## Tonsl Tonsoku-like protein in Mus musculus

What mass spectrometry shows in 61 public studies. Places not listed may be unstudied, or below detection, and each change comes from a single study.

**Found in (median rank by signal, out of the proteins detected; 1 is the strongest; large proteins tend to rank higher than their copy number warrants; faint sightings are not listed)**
- cortical GFP-negative cells  #960 of 3900 (2 studies, 820 to 1100)
- B cells  #1700 of 7500 (1 study)
- bone marrow inflammatory monocytes  #1600 of 6700 (1 study)
- E0771 cells  #2400 of 6000 (1 study)
- embryo  #2400 of 5400 (2 studies, 770 to 4000)
- NIH-3T3 cells  #2700 of 5700 (1 study)
- spermatogonia  #2900 of 5900 (2 studies, 2200 to 3700)
- Neuro-2a cells  #3300 of 7200 (2 studies, 2800 to 3900)
- B16-F10 cells  #3400 of 7400 (1 study)
- CD8+ T cells  #3400 of 7400 (2 studies, 2700 to 4200)
- MIN6 cells  #3700 of 8300 (1 study)
- mIMCD3 cells  #3100 of 5400 (1 study)
- blood progenitor cells  #3900 of 8300 (1 study)
- embryonic stem cells  #3500 of 6600 (10 studies, middle half 3300 to 3900)
- MH22a cells  #3400 of 6300 (1 study)
- ML-1 cells  #3700 of 7000 (1 study)
- Th2 cells  #3800 of 7200 (2 studies, 3500 to 4100)
- bone marrow-derived macrophages  #4200 of 7800 (1 study)
- lymph node T cells  #4000 of 7000 (1 study)
- small intestine epithelium  #3400 of 4900 (1 study)
- embryonic fibroblasts  #4300 of 7700 (5 studies, 3100 to 5600)
- Hepa 1-6 cells  #4400 of 7800 (1 study)
- somites  #4400 of 7800 (1 study)
- CGR8 cells  #4000 of 6000 (1 study)
- cytotoxic T cells  #4200 of 6300 (2 studies, 4100 to 4200)
- Th17 cells  #4200 of 6000 (1 study)
- T cells  #4700 of 7400 (1 study)
- pluripotent stem cells  #4600 of 7000 (1 study)
- anterior presomitic mesoderm  #4800 of 7500 (1 study)
- posterior presomitic mesoderm  #4800 of 7400 (1 study)
- testis  #5500 of 8600 (3 studies, 4900 to 5700)

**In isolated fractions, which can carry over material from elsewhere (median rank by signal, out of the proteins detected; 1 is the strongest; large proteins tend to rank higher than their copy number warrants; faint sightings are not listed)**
- embryonic stem cells, chromatin  #2000 of 7900 (1 study)

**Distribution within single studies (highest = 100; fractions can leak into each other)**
- blastocyst 100, MII oocytes 86, late 2-cell embryo 79, 4-cell embryo 76, down to 8-cell embryo 42

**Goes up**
- CD19+ B cells sorted from lymph nodes of adult C57BL/6 mice | LPS and IL-4 (24 h) vs naive | 5.1x (n=3)
- B cells purified from lymph nodes of adult C57BL/6 mice | anti-CD40 + IL-4 (40 h) vs naive | 14x (n=3)
- B cells purified from lymph nodes of adult C57BL/6 mice | anti-IgM (40 h) vs naive | 15x (n=3)
- B cells purified from lymph nodes of adult C57BL/6 mice | anti-IgM + anti-CD40 (40 h) vs naive | 15x (n=3)
- B cells purified from lymph nodes of adult C57BL/6 mice | anti-IgM + anti-CD40 + IL-4 (40 h) vs naive | 19x (n=3)
- B cells purified from lymph nodes of adult C57BL/6 mice | anti-IgM + IL-4 (40 h) vs naive | 20x (n=3)
- CD8+ T cells from wild-type mice | CD3/CD28 stimulation for 48 h vs not stimulated, Foxk1 knockout | 2.9x (n=4)
- mouse embryonic fibroblasts and early iPSC colonies during reprogramming with Yamanaka factors | day 3 vs day 0 of reprogramming, CYLD-deficient | 2.4x (n=3)
- cultured early preimplantation embryos of mice | cycloheximide (9 h) vs untreated (9 h) | 9.2x (n=2)
- mouse embryonic stem cell-derived gastruloids | 120 h vs 0 h | 1.7x (n=3)
- intestinal epithelial cells isolated from the colon of mice | wild-type Citrobacter rodentium infection vs uninfected | 1.6x (n=2)
- oocyte-like cells (mini-oocytes) induced in culture from mouse embryonic stem cells vs fully grown oocytes collected from ovaries of mice | 4F mini-oocytes (day 21) vs in vivo fully grown oocytes | 1.6x (n=3)

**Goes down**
- splenic B cells from Cd23-cre mice activated for 24 h on CD40L-expressing feeder cells with IL-4 | Eif4a1 knockout vs wild type | 8.6x (n=3)
- splenic CD23+ B cells from mice, purified and stimulated in vitro | TLR9 ligand added vs none, in wild-type B cells stimulated with anti-IgM and anti-CD40 | 1.4x (n=4)
- splenic CD23+ B cells from mice, purified and stimulated in vitro | TLR9 ligand added vs none, in Rock1 knockout B cells stimulated with anti-IgM and anti-CD40 | 1.4x (n=4)
- immortalized mouse embryonic fibroblasts | Clpp knockout vs control, both with non-targeting siRNA | quantified only in control (n=3)
- immortalized mouse embryonic fibroblasts | Clpp knockout plus Lonp1 knockdown vs control | quantified only in control (n=3)
- mouse Hepa1-6 hepatoma cells | 6-AN/Cys@ZIF-8 (24 h) vs untreated | 1.9x (n=4)
- oocytes isolated from mouse ovaries | postnatal day 21 vs day 15 | 2.8x (n=6)
- sorted male germ cells from mouse testis | zygotene vs leptotene spermatocytes | 2.8x (n=3)

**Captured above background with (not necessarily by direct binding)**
- anti-HA pull-downs from mouse B3 pre-B cells | HA-IKZF1 wild-type pull-down vs control cells pull-down | 44x (n=3)

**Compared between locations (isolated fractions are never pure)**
- Mus musculus | GFP-positive interneurons vs GFP-negative cells, both from sham mice | 2.7x lower (n=6)
- Mus musculus | GFP-positive interneurons vs GFP-negative cells, both sham | 2.5x lower (n=6)

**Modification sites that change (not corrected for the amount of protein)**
- S873 phosphorylation (Q6NZL6): ULK1/ULK2 double knockout mouse embryonic fibroblasts | HBSS starvation (1 h) vs fed DMEM, in ULK1-re-expressing cells | 4.2x lower (n=5)
- T765 phosphorylation (Q6NZL6): mouse Ba/F3 pro-B cells expressing JAK2 | EPO vs untreated, wild-type JAK2 | quantified only in WT EPO (n=4)